== Psmd10 (26S proteasome non-ATPase regulatory subunit 10), Mus musculus [Q9Z2X2] ==

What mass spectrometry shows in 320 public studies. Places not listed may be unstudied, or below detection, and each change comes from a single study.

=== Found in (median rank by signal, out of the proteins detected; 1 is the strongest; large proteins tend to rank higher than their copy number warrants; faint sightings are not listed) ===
MIN6 cells	rank 650 of 8300 (1 study)
CLU177 cells	rank 750 of 4100 (1 study)
reticulocytes	rank 660 of 2500 (1 study)
8-cell embryo	rank 940 of 3400 (2 studies, 910 to 980)
spinal cord stem cell cultures	rank 1400 of 7700 (1 study)
4-cell embryo	rank 1000 of 3600 (2 studies, 830 to 1200)
MII oocytes	rank 1200 of 5200 (3 studies, 820 to 2700)
adipose tissue	rank 1500 of 6500 (1 study)
bone marrow-derived dendritic cells	rank 1100 of 3200 (1 study)
late 2-cell embryo	rank 1500 of 5200 (2 studies, 860 to 2100)
full-grown oocytes	rank 1300 of 3800 (2 studies, 1000 to 1500)
oocytes and preimplantation embryos	rank 1100 of 2600 (1 study)
immortalized bone marrow-derived macrophages	rank 1400 of 4400 (5 studies, 1000 to 2200)
γδT17 cells	rank 1700 of 6100 (1 study)
primary myoblasts	rank 1700 of 6000 (1 study)
alveolar macrophages	rank 1500 of 4000 (1 study)
late 1-cell embryo	rank 1700 of 5200 (2 studies, 860 to 2500)
2-cell embryo	rank 1000 of 1800 (2 studies, 980 to 1100)
C2C12 myotubes	rank 1400 of 3600 (3 studies, 1300 to 4600)
small cell lung cancer cells	rank 1800 of 5700 (1 study)
metaphase II oocytes	rank 970 of 1600 (1 study)
gonadal white adipocytes	rank 2100 of 7600 (1 study)
spinal cord macrophages	rank 2200 of 8400 (1 study)
pancreatic cancer cells	rank 2100 of 7100 (1 study)
renal proximal tubule cells	rank 1100 of 2000 (1 study)
pluripotent stem cells	rank 2100 of 7000 (1 study)
epididymal white adipose tissue	rank 2000 of 6200 (3 studies, 1900 to 2600)
blood progenitor cells	rank 2300 of 8300 (1 study)
lung neutrophils	rank 1600 of 4200 (1 study)
marginal zone B cells	rank 1800 of 4900 (1 study)
activated splenocytes	rank 1800 of 5000 (1 study)
splenic marginal zone B cells	rank 1800 of 4900 (1 study)
1-cell embryo	rank 1200 of 2000 (2 studies, 1000 to 1300)
CD4+ T cells	rank 2100 of 6600 (6 studies, 1600 to 4100)
mast cells	rank 2100 of 6600 (1 study)
mini-oocytes	rank 2100 of 6000 (1 study)
germinal vesicle oocytes	rank 1600 of 3800 (2 studies, 1000 to 2200)
BV-2 cells	rank 2100 of 6000 (3 studies, 810 to 3800)
Hoxb8-derived macrophages	rank 2000 of 5100 (2 studies, 1500 to 2400)
oocytes	rank 1700 of 3700 (5 studies, 300 to 2100)
natural killer cells	rank 1800 of 4600 (2 studies, 1300 to 2400)
peritoneal macrophages	rank 2300 of 6800 (1 study)
AML cells	rank 2100 of 5600 (1 study)
osteoclasts	rank 1700 of 3400 (1 study)
pericytes	rank 2100 of 5000 (1 study)
visceral adipose tissue	rank 2300 of 6300 (2 studies, 2100 to 2600)
ML-1 cells	rank 2400 of 7000 (1 study)
hematopoietic progenitor cells	rank 2400 of 6600 (1 study)
iKras PDAC cells	rank 2100 of 5100 (1 study)
calvarial osteoblasts	rank 2100 of 4800 (1 study)
T cells	rank 2400 of 6100 (3 studies, 1600 to 2500)
CGR8 cells	rank 2400 of 6000 (1 study)
GT1-7 cells	rank 1900 of 3700 (1 study)
bone marrow neutrophils	rank 2000 of 4000 (3 studies, 1400 to 2600)
bone marrow	rank 2500 of 6200 (3 studies, 1300 to 3100)
blastocyst	rank 2100 of 4400 (3 studies, 1500 to 2600)
RAW264.7 cells	rank 2300 of 5500 (2 studies, 2000 to 2700)
Ba/F3 cells	rank 2300 of 5300 (2 studies, 1700 to 2900)
subcutaneous adipose tissue	rank 2600 of 6200 (2 studies, 2500 to 2600)
Th2 cells	rank 2800 of 7200 (1 study)
lens fiber cells	rank 1600 of 2300 (1 study)
leukemia stem cells	rank 2600 of 6100 (2 studies, 2300 to 3000)
MPC3 cells	rank 1700 of 2500 (1 study)
Hepa 1-6 cells	rank 2600 of 6100 (2 studies, 2400 to 2800)
B cells	rank 2800 of 6800 (2 studies, 2600 to 2900)
spleen T cells	rank 1900 of 3300 (1 study)
spleen	rank 3000 of 7500 (9 studies, middle half 2500 to 3700)
splenic red pulp macrophages	rank 2800 of 6400 (1 study)
RAW264.7 cells (Mus musculus with Streptococcus suis)	rank 1800 of 2800 (1 study)
spermatocytes	rank 2900 of 7000 (1 study)
colon	rank 3300 of 8800 (3 studies, 1100 to 5000)
posterior presomitic mesoderm	rank 3000 of 7400 (1 study)
IMG microglial cells	rank 3100 of 7700 (2 studies, 2400 to 3800)
naive CD4+ T cells	rank 2000 of 3100 (1 study)
lens	rank 2000 of 3100 (2 studies, 1900 to 2000)
mammary tumor cells	rank 1800 of 2700 (1 study)
peritoneal mast cells	rank 2400 of 4700 (1 study)
peritoneal exudate cells	rank 2500 of 4700 (1 study)
gonadal adipose tissue	rank 2900 of 6400 (1 study)
naive CD8+ T cells	rank 2500 of 4700 (2 studies, 2400 to 2600)
retinal progenitor cells	rank 2500 of 4700 (1 study)
AML12 cells	rank 2800 of 5800 (2 studies, 1700 to 3800)
CD8+ T cells	rank 3000 of 6700 (11 studies, middle half 2300 to 3800)
3T3-L1 adipocytes	rank 2000 of 3000 (1 study)
embryonic fibroblasts	rank 2900 of 6400 (16 studies, middle half 2000 to 3500)
NIH-3T3 cells	rank 2700 of 5500 (4 studies, 2400 to 3700)
immortalized macrophages	rank 2200 of 3400 (2 studies, 1200 to 3200)
lymph node T cells	rank 3100 of 7000 (1 study)
bone marrow-derived macrophages	rank 3000 of 6200 (7 studies, 2100 to 3500)
sublingual gland	rank 2300 of 3900 (1 study)
lung tumor	rank 2800 of 5500 (1 study)
synovial fluid cells	rank 2100 of 3100 (1 study)
fibroblasts	rank 3000 of 6400 (2 studies, 2700 to 3300)
spleen B cells	rank 2800 of 5300 (1 study)
bone marrow pro/pre-B cells	rank 2400 of 4200 (1 study)
pancreatic epithelial cells	rank 2800 of 5400 (1 study)
subcutaneous white adipose tissue	rank 3200 of 7100 (2 studies, 3100 to 3300)
submandibular gland	rank 2400 of 3900 (1 study)
spinal cord neural stem cells	rank 2800 of 5400 (1 study)
bone marrow inflammatory monocytes	rank 3100 of 6700 (1 study)
glomeruli	rank 3800 of 9700 (1 study)
microglia	rank 3200 of 7000 (5 studies, 2200 to 3800)
Hoxb8-derived neutrophils	rank 2400 of 3900 (1 study)
small intestine	rank 3000 of 6000 (2 studies, 2900 to 3100)
muscle-tendon junction	rank 2300 of 3400 (1 study)
lung fibroblasts	rank 3300 of 7100 (1 study)
blood basophils	rank 2400 of 3700 (1 study)
large intestine	rank 3400 of 7300 (1 study)
aorta	rank 2700 of 4800 (1 study)
preosteoclasts	rank 2900 of 5600 (1 study)
reprogrammed hepatocytes	rank 2400 of 3800 (1 study)
intestinal organoids	rank 2700 of 4600 (1 study)
Neuro-2a cells	rank 3400 of 7200 (2 studies, 3300 to 3500)
anterior presomitic mesoderm	rank 3500 of 7500 (1 study)
skin fibroblasts	rank 2900 of 5400 (1 study)
heart	rank 2800 of 4800 (5 studies, 2400 to 3900)
hepatoma cells	rank 3700 of 8600 (1 study)
glomerulus	rank 2900 of 5300 (2 studies, 2800 to 3000)
LM3 cells	rank 3100 of 5800 (1 study)
somites	rank 3500 of 7500 (1 study)
skeletal muscle	rank 2900 of 5100 (4 studies, 2000 to 4600)
thymus	rank 3600 of 7800 (3 studies, 2100 to 5000)
activated B cells	rank 3600 of 7800 (2 studies, 3100 to 4100)
ovary	rank 3400 of 6900 (2 studies, 3100 to 3700)
jejunum	rank 3600 of 7600 (2 studies, 1700 to 5500)
proximal colon	rank 3200 of 5900 (1 study)
BMA3.1A7 cells	rank 3100 of 5500 (1 study)
midbrain	rank 3000 of 5100 (1 study)
forebrain	rank 3600 of 7600 (1 study)
cortical cultures (Mus musculus with Human alphaherpesvirus 1)	rank 2700 of 4100 (1 study)
preCFU-E bone marrow progenitors	rank 2800 of 4400 (1 study)
quadriceps muscle	rank 2700 of 4200 (2 studies, 1800 to 3600)
lung	rank 3400 of 6500 (8 studies, middle half 2700 to 4200)
distal colon	rank 3200 of 6000 (1 study)
mIMCD-3 cells	rank 2900 of 4700 (1 study)
cecum	rank 2700 of 4200 (1 study)
Paneth cells	rank 2900 of 4600 (1 study)
intestine	rank 3700 of 7600 (3 studies, 1800 to 4900)
cultured microglia	rank 3600 of 7000 (1 study)
Paneth cells (Mus musculus with Salmonella enterica)	rank 2900 of 4600 (1 study)
B16 cells	rank 3200 of 5600 (1 study)
brown adipose tissue	rank 3400 of 6000 (4 studies, 2200 to 4000)
embryonic stem cells	rank 3000 of 4900 (16 studies, middle half 2500 to 3600)
intestinal crypts	rank 2800 of 4100 (1 study)
bEnd.3 cells	rank 3300 of 5600 (1 study)
kidney	rank 3400 of 6200 (14 studies, middle half 2800 to 3800)
ileum	rank 3400 of 6100 (1 study)
liver	rank 3400 of 6000 (35 studies, middle half 2400 to 3800)
astrocytes	rank 3600 of 6800 (2 studies, 3600 to 3700)
Hoxb8 progenitor cells	rank 3000 of 4800 (1 study)
hepatocytes	rank 4000 of 7700 (2 studies, 3200 to 4700)
cytotoxic T cells	rank 3700 of 6700 (4 studies, 2900 to 4200)
calvaria	rank 3100 of 4600 (1 study)
MH22a cells	rank 3600 of 6300 (1 study)
testis	rank 4200 of 8500 (4 studies, 2100 to 6700)
forearm bone	rank 3700 of 6400 (1 study)
podocytes	rank 4000 of 7400 (1 study)
N9 microglia	rank 3700 of 6300 (1 study)
MutuDC cells	rank 3700 of 6400 (1 study)
kidney glomerulus	rank 4400 of 8800 (1 study)
left ventricle	rank 3400 of 5100 (2 studies, 3100 to 3700)
left atrium	rank 3500 of 5500 (1 study)
colon epithelial cells	rank 4000 of 6800 (1 study)
J774A.1 cells	rank 3700 of 5900 (1 study)
pancreas	rank 4200 of 7400 (2 studies, 3500 to 4800)
spermatogonia	rank 3700 of 5900 (2 studies, 3200 to 4300)
round spermatids	rank 3800 of 6100 (2 studies, 2800 to 4900)
cortical neurons	rank 3900 of 6200 (2 studies, 3400 to 4300)
NSC-34 cells	rank 4000 of 6300 (1 study)
LLC cells	rank 3700 of 5500 (1 study)
thalamus	rank 4700 of 8800 (1 study)
right atrium	rank 3700 of 5500 (1 study)
liver sinusoidal endothelial cells	rank 4100 of 6500 (1 study)
cortical astrocytes	rank 4100 of 6500 (1 study)
femur	rank 4000 of 6200 (1 study)
pelvis	rank 4100 of 6100 (1 study)
E0771 cells	rank 4100 of 6000 (1 study)
striatum	rank 4500 of 7200 (4 studies, 2900 to 5500)
cerebral cortex	rank 4300 of 6800 (3 studies, 4000 to 4500)
intestinal epithelial cells	rank 4500 of 7300 (1 study)
muscle stem cells	rank 4400 of 6900 (1 study)
brain	rank 4600 of 7400 (7 studies, 2600 to 5200)
cardiac outflow tract	rank 4300 of 6200 (1 study)
hypothalamus	rank 4400 of 6300 (3 studies, 3900 to 4800)
hippocampus	rank 4500 of 6600 (3 studies, 4200 to 4600)
stomach	rank 4900 of 7700 (2 studies, 4300 to 5500)
sciatic nerve	rank 4800 of 7100 (2 studies, 4700 to 5000)
C2C12 cells	rank 4900 of 7200 (1 study)
hippocampal neurons	rank 5300 of 8000 (1 study)
retina	rank 5200 of 7500 (2 studies, 5000 to 5300)
B16-F10 cells	rank 5100 of 7400 (1 study)
primary neurons	rank 5900 of 9200 (1 study)

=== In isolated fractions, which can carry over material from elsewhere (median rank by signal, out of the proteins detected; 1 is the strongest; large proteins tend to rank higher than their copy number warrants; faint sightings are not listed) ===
brain endothelial cells, extracellular vesicles	rank 930 of 4900 (1 study)
gonadal white adipocytes, culture medium	rank 1200 of 6900 (1 study)

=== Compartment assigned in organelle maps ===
proteasome	kidney
cytoplasm	liver

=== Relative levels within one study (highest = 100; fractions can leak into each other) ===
BV-2 cells 100, microglia 74, cultured microglia 31
kidney 100, liver 87, brain 55
kidney 100, gonadal adipose tissue 90, small intestine 87, bone marrow 81, down to brain 47
fractions of neural stem cells: cytosol 100, whole 59, nucleus 29

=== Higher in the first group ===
TLR9 ligand added vs none, in wild-type B cells stimulated with anti-IgM and anti-CD40 — splenic CD23+ B cells from mice, purified and stimulated in vitro — 1.4x (n=4)
TLR9 ligand added vs none, in Rock1 knockout B cells stimulated with anti-IgM and anti-CD40 — splenic CD23+ B cells from mice, purified and stimulated in vitro — 1.3x (n=4)
anti-CD40 (40 h) vs naive — B cells purified from lymph nodes of adult C57BL/6 mice — 1.8x (n=3)
anti-CD40 + IL-4 (40 h) vs naive — B cells purified from lymph nodes of adult C57BL/6 mice — 1.6x (n=3)
anti-IgM + IL-4 (40 h) vs naive — B cells purified from lymph nodes of adult C57BL/6 mice — 1.6x (n=3)
quizartinib (24 h) vs untreated — mouse Ba/F3 cells expressing FLT3-ITD with the insertion in the tyrosine kinase domain — 1.6x (n=4)
day 3 vs day 0 of reprogramming, CYLD-deficient — mouse embryonic fibroblasts and early iPSC colonies during reprogramming with Yamanaka factors — 1.8x (n=3)
RDEB vs wild type, 3-4 weeks old — forepaws of mice — quantified only in RDEB 4 wk (n=3)
heterozygous Chchd10 mutant knock-in vs wild type — heart tissue of mice — 1.5x (n=4)
day 4 neutrophils vs day 0 progenitors, control cells — neutrophils differentiated from mouse Hoxb8 cells for 4 days vs mouse Hoxb8 cell-derived progenitors, before differentiation — 1.5x (n=3)
LPS (24 h) vs untreated, in wild type cells — immortalized adult-derived mouse microglial (IMG) cells — 1.6x (n=3)
LPS (24 h) vs untreated, in Kdm5b knockout cells — immortalized adult-derived mouse microglial (IMG) cells — 1.9x (n=3)
high-fat diet-induced obesity vs chow-fed control — inguinal white adipose tissue of adult male C57BL/6J mice — 2.2x (n=5)
Mycobacterium tuberculosis infection (MOI 5, 24 h) vs uninfected — J774.2 mouse macrophage cells — 1.5x (n=3)
ethanol vs untreated, in wild-type cells — mouse kidney medullary (KM) cells — 2.7x (n=3)
ethanol vs untreated, in Bbs4 knockout cells — mouse kidney medullary (KM) cells — 2.4x (n=3)
hepatocyte-specific Atg7 knockout vs control — cytoplasmic fraction of livers from 3-month-old C57BL/6 mice — 2.1x
hepatocyte Atg7 knockout with p62 S351A vs control — cytoplasmic fraction of livers from 3-month-old C57BL/6 mice — 1.6x
Neisseria OMVs (50 µg/mL, 24 h) vs PBS — mouse macrophages in culture — 3.3x (n=3)
beta-cell Vps41 knockout vs floxed control — pancreatic islets of female mice — 1.5x (n=3)

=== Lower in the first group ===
blastocyst vs full-grown oocyte — blastocysts from C57BL/6J female x PWK/PhJ male mice, cultured in vitro from 8-cell embryos vs full-grown oocytes of C57BL/6J female mice — 3.3x (n=2)
5-ASA at ZT14 vs vehicle, both with DSS colitis — colon of adult male mice with DSS-induced colitis — 4.3x (n=3)
wild-type C. rodentium-attached cells (6 dpi) vs uninfected — EpCAM+ colonic epithelial cells sorted from distal colon of C57BL/6 mice — 1.4x (n=3)
CRM12 C. rodentium-attached cells (6 dpi) vs uninfected — EpCAM+ colonic epithelial cells sorted from distal colon of C57BL/6 mice — 1.5x (n=3)
CYLD-deficient vs wild-type, day 3 of reprogramming — mouse embryonic fibroblasts and early iPSC colonies during reprogramming with Yamanaka factors — 1.6x (n=3)
CYLD-deficient vs wild-type, day 4 of reprogramming — mouse embryonic fibroblasts and early iPSC colonies during reprogramming with Yamanaka factors — 1.7x (n=3)
Clpp knockout vs control, both with non-targeting siRNA — immortalized mouse embryonic fibroblasts — 1.6x (n=3)
XO vs XX wild type — female 1.8 XX mouse embryonic stem cells — 1.9x (n=6)
p62 T352A knock-in vs p62 wild type, both with hepatocyte Atg7 knockout — cytoplasmic fraction of livers from 3-month-old C57BL/6 mice — 1.8x
RNF185 shRNA knockdown vs empty pLKO vector control — mouse prostate cancer MPC3 cells — quantified only in pLKO control (n=3)
zygotene vs leptotene spermatocytes — sorted male germ cells from mouse testis — 3.4x (n=3)
NHWD870 (4 mg/kg, 3 weeks) vs untreated — testis of six-week-old male C57 mice — 1.4x (n=3)

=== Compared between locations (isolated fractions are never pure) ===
kidney vs brain — Mus musculus — 1.8x higher (n=2)
kidney vs liver, ZT4 — Mus musculus nuclear extract — 1.9x higher (n=3)
kidney vs liver, ZT7 — Mus musculus nuclear extract — 2.2x higher (n=3)
liver vs brain — Mus musculus — 1.6x higher (n=2)
nucleus vs whole cell input — mouse neural stem cells — 2x lower (n=4)
nucleus vs cytosol — mouse neural stem cells — 3.5x lower (n=4)

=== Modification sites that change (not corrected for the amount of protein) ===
Y138 phosphorylation (Q9Z2X2): full-length Fgfr2 overexpression vs GFP — mouse NMuMG mammary epithelial cells stably expressing the indicated construct — quantified only in Fgfr2-FL (n=4)
Y138 phosphorylation (Q9Z2X2): Fgfr2 lacking exon 18 overexpression vs GFP — mouse NMuMG mammary epithelial cells stably expressing the indicated construct — quantified only in Fgfr2-dE18 (n=4)
Y138 phosphorylation (Q9Z2X2): Fgfr2 lacking exon 18 vs full-length Fgfr2 — mouse NMuMG mammary epithelial cells stably expressing the indicated construct — 2.4x higher (n=4)
Y138 phosphorylation (Q9Z2X2): Fgfr2 lacking exon 18 fused to Bicc1 vs full-length Fgfr2 fused to Bicc1 — mouse NMuMG mammary epithelial cells stably expressing the indicated construct — 1.9x higher (n=3)